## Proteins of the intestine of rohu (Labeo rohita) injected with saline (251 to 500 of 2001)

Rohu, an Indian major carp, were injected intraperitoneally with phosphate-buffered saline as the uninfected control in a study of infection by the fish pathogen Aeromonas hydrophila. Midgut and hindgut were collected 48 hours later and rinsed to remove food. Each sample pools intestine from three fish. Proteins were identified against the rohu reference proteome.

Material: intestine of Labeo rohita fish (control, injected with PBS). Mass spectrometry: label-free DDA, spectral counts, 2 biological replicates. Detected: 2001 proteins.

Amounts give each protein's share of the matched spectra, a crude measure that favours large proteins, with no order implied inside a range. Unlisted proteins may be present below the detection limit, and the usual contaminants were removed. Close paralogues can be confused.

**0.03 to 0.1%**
* A0A498LAX2 Small ribosomal subunit protein uS7
* A0A498MB36 Aldehyde dehydrogenase family 3 member A2
* A0A498MUR1 Myoglobin
* A0A498N2L1 RNA helicase
* AARS Alanine--tRNA ligase
* AK3 GTP:AMP phosphotransferase AK3, mitochondrial
* EIF3B Eukaryotic translation initiation factor 3 subunit B
* EIF3C Eukaryotic translation initiation factor 3 subunit C
* H4Q32_000400 Heterogeneous nuclear ribonucleoprotein M
* H4Q32_000434 Laminin subunit alpha-3
* H4Q32_000458 SH2 domain-containing protein
* H4Q32_000463 Amine sulfotransferase
* H4Q32_000915 Cytoplasmic aconitate hydratase
* H4Q32_000964 60S ribosomal protein L13
* H4Q32_001436 26S proteasome regulatory subunit 6A
* H4Q32_001438 Metalloendopeptidase
* H4Q32_001537 Plakophilin-3
* H4Q32_002703 Flotillin
* H4Q32_002797 Unconventional myosin-Ic
* H4Q32_002964 Carotenoid-cleaving dioxygenase, mitochondrial
* H4Q32_004103 40S ribosomal protein S8
* H4Q32_004344 Beta'-coat protein
* H4Q32_004420 Integrin beta
* H4Q32_005065 High mobility group protein B2
* H4Q32_006577 Succinate dehydrogenase [ubiquinone] flavoprotein subunit, mitochondrial
* H4Q32_007057 Cytosol aminopeptidase domain-containing protein
* H4Q32_007404 Carnitine O-palmitoyltransferase 2, mitochondrial
* H4Q32_007694 Non-selective voltage-gated ion channel VDAC3
* H4Q32_007967 Unconventional myosin-Ib
* H4Q32_008574 Retinol dehydrogenase 7
* H4Q32_008612 ATP-dependent 6-phosphofructokinase
* H4Q32_009083 Aminopeptidase
* H4Q32_009175 hexokinase
* H4Q32_010834 EMILIN-1
* H4Q32_010959 Alpha-1,4 glucan phosphorylase
* H4Q32_011193 14-3-3 protein theta
* H4Q32_011302 Mitochondrial amidoxime-reducing component 1
* H4Q32_011624 Endoplasmic reticulum resident protein 27
* H4Q32_011762 Myosin-9
* H4Q32_011987 Acyl-coenzyme A oxidase
* H4Q32_012120 Dermatopontin
* H4Q32_012539 Cysteine and glycine-rich protein 1
* H4Q32_014263 Beta-galactosidase
* H4Q32_014517 3'(2'),5'-bisphosphate nucleotidase 1
* H4Q32_014644 Proteasome subunit alpha type-7
* H4Q32_014868 Protein disulfide-isomerase A6
* H4Q32_015078 Plasminogen
* H4Q32_015150 Trifunctional enzyme subunit beta, mitochondrial
* H4Q32_015648 6-phosphogluconate dehydrogenase, decarboxylating
* H4Q32_015946 Intermediate filament protein ON3
* H4Q32_017559 Cadherin-17
* H4Q32_017617 14-3-3 protein beta/alpha-A
* H4Q32_017631 Apolipoprotein Eb
* H4Q32_017695 Flotillin
* H4Q32_018101 Glucose-6-phosphate isomerase
* H4Q32_018121 Histone H2B
* H4Q32_018335 Dihydrolipoyl dehydrogenase
* H4Q32_018686 Sorting nexin-1
* H4Q32_019366 Large ribosomal subunit protein uL23
* H4Q32_019569 Glutathione S-transferase theta-1
* H4Q32_019623 Retinol dehydrogenase 12
* H4Q32_019624 Nucleolar protein 56
* H4Q32_019658 Protein ERGIC-53
* H4Q32_019997 Carbonic anhydrase
* H4Q32_020021 Copine-3
* H4Q32_020190 H(+)-transporting two-sector ATPase
* H4Q32_020204 Glycine--tRNA ligase
* H4Q32_020248 protein-synthesizing GTPase
* H4Q32_021708 26S proteasome regulatory subunit 7
* H4Q32_021746 Cullin-associated NEDD8-dissociated protein 1
* H4Q32_021820 Lipase maturation factor
* H4Q32_021866 Caldesmon
* H4Q32_022358 T-complex protein 1 subunit theta
* H4Q32_022564 Hydroxysteroid dehydrogenase-like protein 2
* H4Q32_022583 Keratin, type I cytoskeletal 18
* H4Q32_023163 Multifunctional fusion protein
* H4Q32_023255 Glutathione peroxidase 1
* H4Q32_023293 LIM domain-containing protein
* H4Q32_023586 Dolichyl-diphosphooligosaccharide--protein glycosyltransferase subunit 2
* H4Q32_025077 Unconventional myosin-VI
* H4Q32_026774 Profilin
* H4Q32_028392 NLR family CARD domain-containing protein 3
* H4Q32_030435 Glycerol-3-phosphate dehydrogenase
* H4Q32_031169 Histone H4
* ROHU_000865 Actin-related 3
* ROHU_001306 Maltase
* ROHU_002035 Adenosylhomocysteinase
* ROHU_002133 N-acetyltaurine hydrolase
* ROHU_003274 Annexin
* ROHU_003371 C-1-tetrahydrofolate synthase, cytoplasmic
* ROHU_003693 Plasminogen activator inhibitor 1 RNA-binding-like isoform X1
* ROHU_003979 Plectin
* ROHU_003994 Cytosolic non-specific dipeptidase
* ROHU_004078 Septin-7
* ROHU_004517 Collagen alpha-5(IV) chain-like isoform X2
* ROHU_004591 Dolichyl-diphosphooligosaccharide--protein glycosyltransferase subunit STT3A
* ROHU_004915 Rho GTPase-activating 20-like protein
* ROHU_005025 trypsin
* ROHU_005226 Ankyrin-3-like isoform X5
* ROHU_005243 Ubiquinol-cytochrome c reductase core II
* ROHU_005286 fructose-bisphosphatase
* ROHU_005303 Calpain small subunit 1-like protein
* ROHU_005320 Transgelin
* ROHU_006005 Stress-70 protein, mitochondrial
* ROHU_006021 ES1 mitochondrial-like protein
* ROHU_006100 ferroxidase
* ROHU_006383 F-actin-capping protein subunit beta
* ROHU_006831 WD repeat-containing 1
* ROHU_007267 Spectrin beta non-erythrocytic 5
* ROHU_007428 Carboxypeptidase A1
* ROHU_007441 Dihydropyrimidinase-related protein 2
* ROHU_009291 thioredoxin-dependent peroxiredoxin
* ROHU_009309 Large ribosomal subunit protein P2
* ROHU_009580 Vitelline membrane outer layer 1-like protein
* ROHU_009598 Profilin
* ROHU_010560 Arginine--tRNA ligase, cytoplasmic
* ROHU_010679 Chromosomal D1-like protein
* ROHU_011152 phosphopyruvate hydratase
* ROHU_011174 Ras-related Rab-1A
* ROHU_011316 Arginine deiminase type-2
* ROHU_011334 Cytochrome c oxidase subunit 4
* ROHU_011376 Nidogen-2 isoform X1
* ROHU_011611 von Willebrand factor A domain-containing protein 1
* ROHU_011728 Uridylate-specific endoribonuclease
* ROHU_011789 SH3 domain-binding glutamic acid-rich-like protein
* ROHU_011879 Pre-mRNA-processing-splicing factor 8
* ROHU_011900 Synaptosomal-associated protein
* ROHU_011969 Bifunctional heparan sulfate N-deacetylase/N-sulfotransferase 1
* ROHU_011980 glutamine--fructose-6-phosphate transaminase (isomerizing)
* ROHU_012118 Erythrocyte band 7 integral membrane-like protein
* ROHU_012140 Periostin isoform X1
* ROHU_012345 Gamma-adducin isoform X1
* ROHU_012542 Xaa-Pro dipeptidase
* ROHU_012745 Polyadenylate-binding protein
* ROHU_013043 ATP synthase subunit gamma
* ROHU_014118 Structural maintenance of chromosomes protein
* ROHU_014324 alanine transaminase
* ROHU_014420 Heat shock 70 kDa 4-like protein
* ROHU_014610 Solute carrier family 25 member 3
* ROHU_014811 T-complex protein 1 subunit beta
* ROHU_014834 pancreatic elastase II
* ROHU_015040 Guanine nucleotide-binding protein G(i) subunit alpha-2
* ROHU_015251 Bifunctional epoxide hydrolase 2
* ROHU_015430 AP-2 complex subunit alpha-2-like isoform X5
* ROHU_015748 60S ribosomal protein L27
* ROHU_015971 Deoxyribonuclease
* ROHU_016128 thioredoxin-disulfide reductase (NADPH)
* ROHU_016143 Galectin
* ROHU_016345 Trifunctional enzyme subunit alpha, mitochondrial
* ROHU_016458 Chymotrypsin-like elastase family member 2A
* ROHU_016465 Annexin
* ROHU_016476 AP complex subunit beta
* ROHU_016499 Pyruvate dehydrogenase E1 component subunit alpha
* ROHU_017027 Protein disulfide-isomerase A5
* ROHU_017592 GATOR complex protein NPRL3
* ROHU_017593 Hemoglobin subunit alpha-like protein
* ROHU_017679 protein disulfide-isomerase
* ROHU_018085 Tubulin alpha chain
* ROHU_018533 Large ribosomal subunit protein uL1
* ROHU_018839 PDZ and LIM domain 7 isoform X1
* ROHU_019000 14-3-3 beta alpha-A
* ROHU_019102 procollagen-proline 4-dioxygenase
* ROHU_019113 T-complex 1 subunit zeta
* ROHU_019682 Ras suppressor protein 1
* ROHU_019917 Actin-related 2
* ROHU_019922 Adipocyte plasma membrane-associated protein
* ROHU_020031 ATP synthase subunit mitochondrial-like protein
* ROHU_020110 Putative aminopeptidase NPEPL1
* ROHU_020183 Proteasome subunit beta
* ROHU_020285 Scaffold protein ILK
* ROHU_020332 Pleckstrin homology domain-containing family M member 2
* ROHU_020399 Large ribosomal subunit protein uL22
* ROHU_020555 Pyruvate carboxylase, mitochondrial
* ROHU_020567 Dipeptidyl peptidase 3
* ROHU_020728 Digestive cysteine ase 2-like protein
* ROHU_020910 phosphoenolpyruvate carboxykinase (GTP)
* ROHU_020926 Interleukin enhancer-binding factor 2
* ROHU_021115 Electron transfer flavoprotein subunit alpha
* ROHU_021424 PDZ and LIM domain protein 3
* ROHU_021477 UDP-glucose 6-dehydrogenase
* ROHU_021682 Calreticulin
* ROHU_021686 Ras-related protein SEC4
* ROHU_021878 RNA helicase
* ROHU_021882 Cytochrome b-c1 complex subunit mitochondrial
* ROHU_022040 Coactosin-like protein
* ROHU_022128 Ferrochelatase
* ROHU_022132 Alpha-adducin
* ROHU_022553 Tropomodulin-2-like protein
* ROHU_022555 Long-chain specific acyl-CoA dehydrogenase, mitochondrial
* ROHU_022968 60S ribosomal l10
* ROHU_022977 Biglycan
* ROHU_023303 AP complex subunit beta
* ROHU_023316 Ester hydrolase C11orf54-like protein
* ROHU_023425 Calpain-2 catalytic subunit-like protein
* ROHU_023479 Interleukin family protein
* ROHU_023556 Succinyl-CoA synthetase beta chain
* ROHU_023657 Histone H1
* ROHU_024174 RNA helicase
* ROHU_024187 Small ribosomal subunit protein uS15
* ROHU_024192 Coatomer subunit beta
* ROHU_024961 small monomeric GTPase
* ROHU_025022 Antithrombin-III
* ROHU_025440 Amine oxidase
* ROHU_025578 NADH-cytochrome b5 reductase
* ROHU_025749 Lipoma-preferred partner-like protein
* ROHU_026354 Purine nucleoside phosphorylase
* ROHU_026445 Cathepsin D
* ROHU_026873 Small ribosomal subunit protein eS17
* ROHU_026883 von Willebrand factor A domain-containing 5A-like protein
* ROHU_026980 Prothrombin
* ROHU_027124 26S proteasome non-ATPase regulatory subunit 3
* ROHU_027140 Small ribosomal subunit protein uS13
* ROHU_027235 40S ribosomal protein S7
* ROHU_027250 Apolipoprotein B-100-like protein
* ROHU_027309 Calcium-binding mitochondrial carrier S-1
* ROHU_027731 unspecific monooxygenase
* ROHU_027733 Actin-related 2 3 complex subunit 1A
* ROHU_028456 3-ketoacyl-peroxisomal
* ROHU_028871 Cytochrome b-c1 complex subunit mitochondrial-like protein
* ROHU_028929 Complement C3-like protein
* ROHU_029144 Katanin p60 ATPase-containing subunit A-like 1
* ROHU_029254 Prohibitin
* ROHU_029291 Outer dynein arm-docking complex subunit 4
* ROHU_029292 ATP-citrate synthase
* ROHU_029862 Basement membrane-specific heparan sulfate proteoglycan core-like protein
* ROHU_030053 Methylmalonate-semialdehyde/malonate-semialdehyde dehydrogenase [acylating], mitochondrial
* ROHU_030175 Microtubule-associated protein RP/EB family member 1
* ROHU_030328 Small ribosomal subunit protein uS9
* ROHU_030648 Ribosome-binding 1-like isoform X1
* ROHU_030698 Large ribosomal subunit protein uL11
* ROHU_030814 trypsin
* ROHU_030833 14 kDa apolipo
* ROHU_032320 Septin
* ROHU_032955 Epoxide hydrolase 1
* ROHU_033203 Medium-chain specific acyl-CoA dehydrogenase, mitochondrial
* ROHU_033325 Cytoplasmic dynein 1 heavy chain 1 isoform X2
* ROHU_033388 Citrate synthase
* ROHU_033651 BPTI Kunitz domain-containing-like protein
* ROHU_034659 40S ribosomal protein S12
* ROHU_034927 Coronin
* ROHU_035580 Tubulin beta chain
* ROHU_035634 Type I cytoskeletal 13-like protein
* ROHU_035838 Utrophin-like isoform X1
* ROHU_036193 Inter-alpha-trypsin inhibitor heavy chain H3
* ROHU_036626 Integrin beta
* ROHU_036648 Calnexin
* ROHU_036663 Integrin beta
* ROHU_036982 Coatomer subunit gamma
* ROHU_037093 Heterogeneous nuclear ribonucleo R
* ROHU_037179 Type I cytoskeletal 47 kDa-like isoform X1